Title: JEQ12_005951 – Apolipoprotein A-I in Ovis aries

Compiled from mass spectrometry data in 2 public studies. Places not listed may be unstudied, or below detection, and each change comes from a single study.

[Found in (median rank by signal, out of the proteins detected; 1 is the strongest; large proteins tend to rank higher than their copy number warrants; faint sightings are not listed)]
* liver: rank 420 of 4800 (1 study)

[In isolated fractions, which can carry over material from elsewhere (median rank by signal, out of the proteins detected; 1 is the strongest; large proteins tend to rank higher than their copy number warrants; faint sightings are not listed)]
* amniotic epithelial cells, culture medium: rank 89 of 2400 (1 study)
* amniotic epithelial cells, microvesicle-depleted culture medium: rank 260 of 2100 (1 study)